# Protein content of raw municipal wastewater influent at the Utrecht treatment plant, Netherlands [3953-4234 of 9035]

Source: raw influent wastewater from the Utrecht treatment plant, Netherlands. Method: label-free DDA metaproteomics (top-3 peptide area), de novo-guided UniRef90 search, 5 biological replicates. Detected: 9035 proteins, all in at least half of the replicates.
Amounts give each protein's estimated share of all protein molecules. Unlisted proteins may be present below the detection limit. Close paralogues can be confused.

- CJ668_08745 (Cytochrome C) from Aliarcobacter cryaerophilus | 26 ppm
- A0A354D4Z6 (Glycerol kinase) | 26 ppm
- A0A353E4C4 (Alpha-xylosidase) | 26 ppm
- UniRef90_UPI0008FC459D (thiol peroxidase) | 26 ppm
- P86181 (Endochitinase) from Avena sativa | 26 ppm
- UniRef90_UPI0020C65A4A (bifunctional methylenetetrahydrofolate dehydrogenase/methenyltetrahydrofolate cyclohydrolase FolD) | 25 ppm
- folD (Bifunctional protein FolD) from Arcobacter caeni | 25 ppm
- BvMPK_4126 (Glutamate synthase) from Phocaeicola vulgatus | 25 ppm
- rplU (Large ribosomal subunit protein bL21) from Trichococcus ilyis | 25 ppm
- UniRef100_UPI0005A94F71 (porin OmpA) | 25 ppm
- ompA (Membrane protein) from Oxalicibacterium faecigallinarum | 25 ppm
- A0A0Q7MXW0 (SecA family profile domain-containing protein) | 25 ppm
- UniRef90_UPI0026050F33 (isovaleryl-CoA dehydrogenase) | 25 ppm
- A0A4Q1A3K3 (DNA-directed RNA polymerase subunit alpha) | 25 ppm
- UniRef100_UPI000F684289 (DNA-directed RNA polymerase subunit alpha) | 25 ppm
- UniRef90_UPI0005CAC5B0 (outer membrane protein OmpA) | 25 ppm
- P27919 (Avenin) from Avena sativa | 25 ppm
- A0A3D1P2B0 (Large ribosomal subunit protein uL1) | 25 ppm
- rplR (Large ribosomal subunit protein uL18) from Arcobacter caeni | 25 ppm
- A0A178FZP7 (OmpW family protein) | 25 ppm
- dapB (4-hydroxy-tetrahydrodipicolinate reductase) from Aliarcobacter cryaerophilus | 25 ppm
- UniRef100_UPI0008334BB3 (4-hydroxy-tetrahydrodipicolinate reductase) | 25 ppm
- A0A494TFK6 (4-hydroxy-tetrahydrodipicolinate reductase) | 25 ppm
- UniRef100_UPI0021B60B72 (4-hydroxy-tetrahydrodipicolinate reductase) | 25 ppm
- UniRef100_UPI0021B3FBEC (4-hydroxy-tetrahydrodipicolinate reductase) | 25 ppm
- UniRef100_UPI0021B69CAC (4-hydroxy-tetrahydrodipicolinate reductase) | 25 ppm
- UniRef100_UPI00112F61DA (4-hydroxy-tetrahydrodipicolinate reductase) | 25 ppm
- UniRef100_UPI00100BB8EF (4-hydroxy-tetrahydrodipicolinate reductase) | 25 ppm
- UniRef100_UPI00047DC7A7 (4-hydroxy-tetrahydrodipicolinate reductase) | 25 ppm
- UniRef90_UPI00242CA0CF (4-hydroxy-tetrahydrodipicolinate reductase) | 25 ppm
- UniRef100_UPI00242CA0CF (4-hydroxy-tetrahydrodipicolinate reductase) | 25 ppm
- A0A4Q1A8P9 (4-hydroxy-tetrahydrodipicolinate reductase) | 25 ppm
- UniRef100_UPI0008256FB1 (4-hydroxy-tetrahydrodipicolinate reductase) | 25 ppm
- A0A366MKW8 (4-hydroxy-tetrahydrodipicolinate reductase) | 25 ppm
- UniRef100_UPI0021B379CC (4-hydroxy-tetrahydrodipicolinate reductase) | 25 ppm
- UniRef100_UPI0008178605 (4-hydroxy-tetrahydrodipicolinate reductase) | 25 ppm
- UniRef100_UPI0011E01D7F (4-hydroxy-tetrahydrodipicolinate reductase) | 25 ppm
- dapB (4-hydroxy-tetrahydrodipicolinate reductase) from Arcobacter sp. AZ-2023 | 25 ppm
- UniRef100_UPI0011E05601 (4-hydroxy-tetrahydrodipicolinate reductase) | 25 ppm
- Tola_0052 (Periplasmic binding protein/LacI transcriptional regulator) from Tolumonas auensis | 25 ppm
- UniRef90_UPI00242B5FB0 (50S ribosomal protein L3) | 25 ppm
- A0A2E0RXY4 (Elongation factor Tu) | 25 ppm
- A0A241W2K6 (Large ribosomal subunit protein uL6) | 25 ppm, seen in 4 of 5
- A0A848ZIN0 (Glutamine synthetase) | 25 ppm
- UniRef90_UPI0020C67786 | 25 ppm
- era (GTPase Era) from Malaciobacter halophilus | 25 ppm
- A0A4Q1A8B6 | 25 ppm
- era (GTPase Era) from Arcobacter nitrofigilis | 25 ppm
- A0A4Q0ZSK0 | 25 ppm
- era (GTPase Era) from Halarcobacter anaerophilus | 25 ppm
- UniRef90_UPI00100A2DD8 | 25 ppm
- UniRef90_UPI002626E4C7 (Dps family protein) | 25 ppm
- UniRef90_UPI0025CEEF6B (acyl-CoA carboxylase subunit beta) | 25 ppm
- C3L50_07930 (Cell envelope biogenesis protein OmpA) from Flavobacterium alvei | 25 ppm
- phoU (Phosphate-specific transport system accessory protein PhoU) from Streptococcus suis | 25 ppm
- JEQ12_014353 (IF rod domain-containing protein) from Ovis aries | 25 ppm
- ETU09_00260 (4Fe-4S dicluster domain-containing protein) from Apibacter muscae | 25 ppm
- DW105_23280 (Peptidyl-prolyl cis-trans isomerase) from Phocaeicola vulgatus | 25 ppm
- fklB (Peptidyl-prolyl cis-trans isomerase) from Phocaeicola vulgatus | 25 ppm
- UniRef100_UPI0021B2739E (flagellin) | 25 ppm
- rplD (Large ribosomal subunit protein uL4) from Subdoligranulum variabile | 25 ppm
- A0A522JCE6 (DNA-directed RNA polymerase subunit beta') | 25 ppm
- rpsJ (Small ribosomal subunit protein uS10) from Oxalobacter paraformigenes | 25 ppm
- UniRef90_UPI002622F5DD (RNA-binding protein) | 25 ppm
- fusA_2 (Tetracycline resistance protein TetQ) from Phocaeicola vulgatus | 25 ppm
- UniRef90_UPI0025D296E9 (pyruvate phosphate dikinase) | 25 ppm
- CRV06_07220 (Acetolactate synthase large subunit) from Halarcobacter anaerophilus | 25 ppm
- A0A927ZBZ6 (Pyruvate phosphate dikinase) | 25 ppm
- GEU84_016100 (Alpha/beta hydrolase) from Fertoeibacter niger | 25 ppm
- IAT2 (Alpha-amylase/trypsin inhibitor CMb) from Hordeum vulgare | 25 ppm
- UniRef90_UPI001FD50E0D (flagellin) | 25 ppm
- KUV50_14810 (TonB-dependent receptor) from Membranihabitans marinus | 25 ppm
- A0AA97F023 (enoyl-CoA hydratase) | 25 ppm
- P02604 (Myosin light chain 1, skeletal muscle isoform) from Gallus gallus | 25 ppm
- tuf (Elongation factor Tu) from Lutibacter maritimus | 25 ppm
- UniRef90_UPI0025D65D37 (TonB-dependent receptor) | 25 ppm
- EJD97_022718 (Uncharacterized protein) from Solanum chilense | 25 ppm
- A0A9E0K1B2 (Thioredoxin) | 25 ppm
- FSC09_09445 (Phosphonate ABC transporter substrate-binding protein) from Acinetobacter indicus | 25 ppm
- UniRef90_UPI0011239541 (outer membrane protein Omp38) | 24 ppm
- UniRef90_UPI0025D955DA (glycan-binding surface protein) | 24 ppm
- UniRef90_UPI001C490587 (TonB-dependent receptor) | 24 ppm
- UniRef90_UPI0015D0FDE3 (porin) | 24 ppm
- UniRef90_UPI00234FAC78 (preprotein translocase subunit SecA) | 24 ppm
- BUTYVIB_00519 (ABC transporter solute-binding protein) from Eshraghiella crossota | 24 ppm
- Gapdh (phosphopyruvate hydratase) from Symbiodinium microadriaticum | 24 ppm
- NCTC10465_00574 (Uncharacterized protein conserved in bacteria) from Faucicola osloensis | 24 ppm
- UniRef90_UPI002A7F9E55 (sn-glycerol-3-phosphate ABC transporter ATP-binding protein UgpC) | 24 ppm
- A0A9E3KFA3 (SusC/RagA family TonB-linked outer membrane protein) | 24 ppm
- DW064_04555 (DUF5123 domain-containing protein) from Segatella copri | 24 ppm
- mdh (Malate dehydrogenase) from Cloacibacterium normanense | 24 ppm
- A0A966U454 (3-ketoacyl-ACP reductase) | 24 ppm
- fusA (Elongation factor G) from Azoarcus sp. | 24 ppm
- tig_1 (Trigger factor) from Faecalibacterium prausnitzii | 24 ppm
- galE (UDP-glucose 4-epimerase) from Prevotella dentalis | 24 ppm
- UniRef90_UPI001E1B7CDC (keratin type I cytoskeletal 16) | 24 ppm
- R7P741 (Large ribosomal subunit protein uL3) | 24 ppm
- A0A416JEM7 (Flagellin) | 24 ppm
- UniRef90_UPI0026EA7CDA (porin) | 24 ppm
- ahpC (Alkyl hydroperoxide reductase C) from Pseudomonas aeruginosa | 24 ppm
- glyA (Serine hydroxymethyltransferase) from Trichococcus ilyis | 24 ppm
- A0A145WQM7 (Large ribosomal subunit protein bL19) | 24 ppm
- UniRef90_UPI0012E18F5B (flagellin) | 24 ppm
- HMPREF9944_00501 (L-fucose isomerase C-terminal domain-containing protein) from Segatella maculosa | 24 ppm
- rbsB_3 (D-ribose-binding periplasmic protein) from Blautia wexlerae | 24 ppm
- UniRef90_UPI001C8E33AA (glucose-6-phosphate isomerase) | 24 ppm
- UniRef90_UPI00294B2226 (RagB/SusD family nutrient uptake outer membrane protein) | 24 ppm
- F7D73_08005 (RagB/SusD family nutrient uptake outer membrane protein) from Segatella copri | 24 ppm
- UniRef90_UPI0027B9E119 (hypothetical protein) | 24 ppm
- UniRef90_UPI0028DFD497 (30S ribosomal protein S7) | 24 ppm
- UniRef90_UPI00071CA368 (porin) | 24 ppm
- fklB_1 (Peptidyl-prolyl cis-trans isomerase) from Parabacteroides distasonis | 24 ppm
- rplE (Large ribosomal subunit protein uL5) from Pontimicrobium aquaticum | 24 ppm
- fusA (Elongation factor G) from Evansella cellulosilytica | 24 ppm, seen in 4 of 5
- hmp (nitric oxide dioxygenase) from Atlantibacter hermannii | 24 ppm
- UniRef90_UPI000C14875A (ketol-acid reductoisomerase) | 24 ppm
- R5IQS4 (Periplasmic binding protein domain-containing protein) | 24 ppm
- N8TYI6 (Electron transfer flavoprotein subunit beta) | 24 ppm
- gdhB (Glutamate dehydrogenase) from Prevotella lacticifex | 24 ppm
- aceA (Isocitrate lyase) from Comamonas flocculans | 24 ppm
- UniRef90_UPI0001E243C6 (Humanized recombinant FAB fragment FAB 2021 of a murine antibody heavy chain) | 24 ppm, seen in 4 of 5
- cycB_2 (Cyclodextrin-binding protein) from Roseburia faecis | 24 ppm
- G2HYZ9 (Elongation factor Tu) | 24 ppm
- ppsA (Phosphoenolpyruvate synthase) from Thauera phenolivorans | 24 ppm
- A0A5C8BUT5 (Small ribosomal subunit protein uS8) | 24 ppm
- BHF72_1964 (MotA/TolQ/ExbB proton channel family protein) from Cloacibacterium normanense | 24 ppm
- UniRef90_UPI001C0B9BD7 (acetyl-CoA C-acetyltransferase) | 24 ppm
- C7H73_15020 (Cell surface protein) from Pulveribacter suum | 24 ppm
- CJ670_01820 (Carbonic anhydrase) from Aliarcobacter cryaerophilus | 24 ppm
- tuf (Elongation factor Tu) from Cochleicola gelatinilyticus | 24 ppm
- A0A143Y6W8 (Large ribosomal subunit protein uL14) | 24 ppm
- UniRef90_UPI0018E86839 (penicillin acylase family protein) | 24 ppm
- nifJ (Pyruvate:ferredoxin (Flavodoxin) oxidoreductase) from Halarcobacter mediterraneus | 24 ppm
- CA834_03540 (Transcriptional regulator) from Winogradskyella aurantia | 24 ppm
- UniRef100_UPI00210E167C (50S ribosomal protein L10) | 24 ppm
- GAZ06_18000 (Large ribosomal subunit protein uL10) from Phocaeicola vulgatus | 24 ppm
- rplJ (Large ribosomal subunit protein uL10) from Phocaeicola vulgatus | 24 ppm
- DW150_13505 (Large ribosomal subunit protein uL10) from Phocaeicola vulgatus | 24 ppm
- UniRef100_UPI00189F8CAF (50S ribosomal protein L10) | 24 ppm
- C802_00801 (Large ribosomal subunit protein uL10) from Phocaeicola sartorii | 24 ppm
- A0A1Q6M1L9 (Glyceraldehyde-3-phosphate dehydrogenase) | 24 ppm
- UniRef90_UPI000783C16A (elongation factor G) | 24 ppm
- C3RBT3 (methylmalonyl-CoA mutase) | 23 ppm
- aspS (Aspartate--tRNA ligase) from Lentibacillus populi | 23 ppm
- A0A1A7KFQ6 (Alpha-agarase) | 23 ppm
- LMW-GS (Low-molecular-weight glutenin subunit) from Triticum aestivum | 23 ppm
- Q5MFQ0 (Low molecular weight glutenin) from Triticum aestivum | 23 ppm
- A9UID3 (Low-molecular-weight glutenin subunit protein 1-94) from Triticum aestivum | 23 ppm
- Q5MFN4 (Low molecular weight glutenin) from Triticum aestivum | 23 ppm
- glu-3 (LMW-GS) from Triticum aestivum | 23 ppm
- Q6J160 (S-type low molecular weight glutenin L4-55) from Triticum aestivum | 23 ppm
- fucI (L-fucose isomerase) from Blautia obeum | 23 ppm
- A0A145X130 (Ferric uptake regulation protein) | 23 ppm
- LKD37_11055 (ABC transporter substrate-binding protein) from Brotocaccenecus cirricatena | 23 ppm
- A0A1Q8D228 (Porin) | 23 ppm
- UniRef90_UPI00118957B2 (6-phospho-alpha-glucosidase) | 23 ppm
- aceA (Isocitrate lyase) from Pseudomonas poae | 23 ppm
- A0A3D5LAN7 (Formate acetyltransferase) | 23 ppm
- A0A143YJR8 (Small ribosomal subunit protein bS6) | 23 ppm
- UniRef100_UPI00244D6C9A (30S ribosomal protein S18) | 23 ppm
- rpsR (Small ribosomal subunit protein bS18) from Aeromonas salmonicida | 23 ppm
- UniRef90_UPI00289FE38F (S1 RNA-binding domain-containing protein) | 23 ppm
- UniRef90_UPI0019158093 (S1 RNA-binding domain-containing protein) | 23 ppm
- CJ669_06560 (Response regulatory domain-containing protein) from Aliarcobacter cryaerophilus | 23 ppm
- DW192_03045 (Uncharacterized protein) from Segatella copri | 23 ppm
- OA86_04200 (Membrane protein) from Kaistella jeonii | 23 ppm
- SAMN02745977_02353 (Cytochrome c5) from Brachymonas denitrificans | 23 ppm
- UniRef90_UPI00235EDCF8 (3-oxoacyl-ACP reductase) | 23 ppm
- DW250_01840 (Porin family protein) from Segatella copri | 23 ppm
- fliC (Flagellin) from Agathobacter rectalis | 23 ppm
- gltA (Citrate synthase) from Zoogloea oleivorans | 23 ppm
- rpoC (DNA-directed RNA polymerase subunit beta') from Riesia pediculicola | 23 ppm
- A0A349PTL5 (C4-dicarboxylate ABC transporter substrate-binding protein) | 23 ppm
- HGG79_07605 (NADH peroxidase) from Clostridium tetanomorphum | 23 ppm
- UniRef90_UPI001F3973CB (TAXI family TRAP transporter solute-binding subunit) | 23 ppm
- F7V879 (CTP synthase) | 23 ppm
- A0A174PS10 (CTP synthase) | 23 ppm
- A0A0F0CCC2 (CTP synthase) | 23 ppm
- UniRef90_UPI0025BB6459 (CTP synthase) | 23 ppm
- A0A1Q6JTH2 (CTP synthase) | 23 ppm
- A0A316TJR3 (CTP synthase) | 23 ppm
- A0A3D5MY01 (CTP synthase) | 23 ppm
- UniRef90_UPI001FD1A02E (CTP synthase) | 23 ppm
- UniRef90_UPI001C10197A (CTP synthase) | 23 ppm
- A0A1Q6M2Y0 (CTP synthase) | 23 ppm
- pyrG (CTP synthase) from Mordavella massiliensis | 23 ppm
- A7VC35 (CTP synthase) | 23 ppm
- R5DZL6 (CTP synthase) | 23 ppm
- pyrG (CTP synthase) from Clostridium neonatale | 23 ppm
- A0A1C5XYX0 (CTP synthase) | 23 ppm
- UniRef90_UPI00082A2C02 (CTP synthase) | 23 ppm
- R7I4V1 (CTP synthase) | 23 ppm
- R5VR79 (CTP synthase) | 23 ppm
- R5ILF1 (CTP synthase) | 23 ppm
- A0A3R6PAW1 (CTP synthase) | 23 ppm
- A0A1C5YDW9 (CTP synthase) | 23 ppm
- F0Z3M8 (CTP synthase) | 23 ppm
- A0A1C5KVN1 (CTP synthase) | 23 ppm
- pyrG (CTP synthase) from Lactonifactor longoviformis | 23 ppm
- pyrG (CTP synthase) from Hungatella hathewayi | 23 ppm
- A0A1C5XJQ9 (CTP synthase) | 23 ppm
- A0A7V6R667 (CTP synthase) | 23 ppm
- napA (Periplasmic nitrate reductase) from Paraburkholderia xenovorans | 23 ppm
- UniRef90_UPI002C9D9005 (Fe-Mn family superoxide dismutase) | 23 ppm
- UniRef90_UPI00191A7AB2 (outer membrane protein transport protein) | 23 ppm
- tpiA (Triosephosphate isomerase) from Segatella hominis | 23 ppm
- BRADI_2g37860v3 (Cupin type-1 domain-containing protein) from Brachypodium distachyon | 23 ppm
- pduA_3 (Propanediol utilization protein PduA) from [Ruminococcus] torques | 23 ppm
- LLP (Alpha-amylase inhibitor 1) from Phaseolus vulgaris | 23 ppm
- M8B2U4 (Uncharacterized protein) from Aegilops tauschii | 23 ppm
- A0A494TE85 (Glucose-6-phosphate isomerase) | 23 ppm
- UniRef90_UPI0026342786 (isocitrate lyase) | 23 ppm
- UniRef90_UPI002F95B862 (3-hydroxyacyl-CoA dehydrogenase NAD-binding domain-containing protein) | 23 ppm
- B0174_09185 (Cytochrome C) from Arcobacter caeni | 23 ppm
- eno (Enolase) from Carnobacterium maltaromaticum | 23 ppm
- SRI (Sorcin) from Homo sapiens | 23 ppm
- typA (Large ribosomal subunit assembly factor BipA) from Senegalia massiliensis | 23 ppm
- eno (Enolase) from Isobaculum melis | 23 ppm
- gdhA (Glutamate dehydrogenase) from Trichococcus flocculiformis | 23 ppm
- rpsE (Small ribosomal subunit protein uS5) from Wansuia hejianensis | 23 ppm
- UniRef90_UPI000415A597 (DNA-directed RNA polymerase subunit beta') | 23 ppm
- A0A9D5T7U9 (Elongation factor Tu) | 23 ppm
- A0A143YY32 (Glutamate--tRNA ligase) | 23 ppm
- W6UYB8 (Leucine-binding protein domain-containing protein) | 23 ppm
- I4MZT9 (Leucine ABC transporter subunit substrate-binding protein LivK) | 23 ppm
- A0A963LH80 (Polyribonucleotide nucleotidyltransferase) | 23 ppm
- A0A7X9EZQ1 (RidA family protein) | 23 ppm
- UniRef90_UPI00210D230B (50S ribosomal protein L5) | 23 ppm
- UniRef100_UPI0024A82FE5 (FKBP-type peptidyl-prolyl cis-trans isomerase) | 23 ppm
- fklB (Peptidyl-prolyl cis-trans isomerase) from Aeromonas caviae | 23 ppm
- UniRef100_UPI0005F07394 (FKBP-type peptidyl-prolyl cis-trans isomerase) | 23 ppm
- UniRef100_UPI0012452527 (FKBP-type peptidyl-prolyl cis-trans isomerase) | 23 ppm
- A0A443XNV4 (Peptidyl-prolyl cis-trans isomerase) | 23 ppm
- UniRef100_UPI0026470FE3 (FKBP-type peptidyl-prolyl cis-trans isomerase) | 23 ppm
- UniRef100_UPI0004D71E1B (FKBP-type peptidyl-prolyl cis-trans isomerase) | 23 ppm
- UniRef100_UPI002152C10B (FKBP-type peptidyl-prolyl cis-trans isomerase) | 23 ppm
- UniRef100_UPI0021C57DE9 (FKBP-type peptidyl-prolyl cis-trans isomerase) | 23 ppm
- UniRef100_UPI00300E562F (FKBP-type peptidyl-prolyl cis-trans isomerase) | 23 ppm
- UniRef100_UPI0024083D56 (FKBP-type peptidyl-prolyl cis-trans isomerase) | 23 ppm
- UniRef100_UPI00280F04ED (FKBP-type peptidyl-prolyl cis-trans isomerase) | 23 ppm
- LCR_12175 (Peptidyl-prolyl cis-trans isomerase) from Aeromonas enteropelogenes | 23 ppm
- UniRef100_UPI001F00572F (FKBP-type peptidyl-prolyl cis-trans isomerase) | 23 ppm
- UniRef90_UPI000F092782 (30S ribosomal protein S2) | 23 ppm
- BKE30_00595 (Aconitate hydratase B) from Alkanindiges hydrocarboniclasticus | 23 ppm
- A0A7U9X6N0 (Flagellin) | 23 ppm
- prpB (2-methylisocitrate lyase) from Arcobacter acticola | 23 ppm
- KIW84_061513 (Cupin type-1 domain-containing protein) from Pisum sativum | 22 ppm
- UniRef90_UPI002624A5BD (elongation factor G) | 22 ppm
- A0A3A6CJN4 (Carbon starvation protein A) | 22 ppm
- UniRef90_UPI000464167B (porin) | 22 ppm
- UniRef100_UPI0013D2C74B (phosphoenolpyruvate carboxykinase (ATP)) | 22 ppm
- RJG58_03725 (Major outer membrane protein) from Arcobacter sp. AZ-2023 | 22 ppm
- A0A380N603 (Ureidoglycolate dehydrogenase) | 22 ppm
- purH (Bifunctional purine biosynthesis protein PurH) from Moraxella pluranimalium | 22 ppm
- UniRef100_UPI00057AD88A (isocitrate lyase) | 22 ppm
- CK820_G0044123 (MUC5B isoform 1) from Pan troglodytes | 22 ppm
- UniRef90_UPI0027D28389 (flagellin) | 22 ppm
- F2DU89 (Ferritin) from Hordeum vulgare | 22 ppm
- A0A669PAN1 (Serpin domain-containing protein) from Phasianus colchicus | 22 ppm
- rpsA (30S ribosomal protein S1) from Pseudomonas fragi | 22 ppm
- A0A1I7XWW7 (Large ribosomal subunit protein uL18c) from Steinernema glaseri | 22 ppm
- F7D73_14115 (Beta-galactosidase) from Segatella copri | 22 ppm
- ompF (Outer membrane protein F) from Escherichia coli | 22 ppm
- PREVCOP_04888 (Arabinogalactan endo-beta-1 4-galactanase) from Segatella copri | 22 ppm
- DWY11_11690 (Arabinogalactan endo-beta-1 4-galactanase) from Segatella copri | 22 ppm
- A0A5C7QU06 (Nitrous-oxide reductase) | 22 ppm
- UniRef90_UPI0025FE3CCE (S-layer homology domain-containing protein) | 22 ppm
- SAMN04489868_10412 (Carbohydrate ABC transporter ATP-binding protein CUT1 family) from Pisciglobus halotolerans | 22 ppm
- UniRef90_UPI001AEF72EF (hypothetical protein) | 22 ppm
- A0A932WSW7 (Large ribosomal subunit protein bL12) | 22 ppm
- A0A522SA01 (Large ribosomal subunit protein bL12) | 22 ppm
- A0A0S9MU37 (Ribonuclease E) | 22 ppm
- A0A0S9KRD6 (Ribonuclease E) | 22 ppm
- A0A4D4JNU4 (TonB-dependent receptor) | 22 ppm
- UniRef90_UPI001E3CB572 (TonB-dependent receptor plug domain-containing protein) | 22 ppm
- A0A9E0DNZ1 (Trigger factor) | 22 ppm
- UniRef90_UPI001230ED66 (transketolase) | 22 ppm
- DFR36_1091 (Putative porin) from Melaminivora alkalimesophila | 22 ppm
- A0A0E2GLV8 (Malate synthase G) | 22 ppm
- DW190_10720 (NifU homolog involved in Fe-S cluster formation) from Bacteroides caccae | 22 ppm
- A0A1Q9JNN8 (Formate acetyltransferase) | 22 ppm
- A0A2C9WUG2 (Flavohemoprotein) | 22 ppm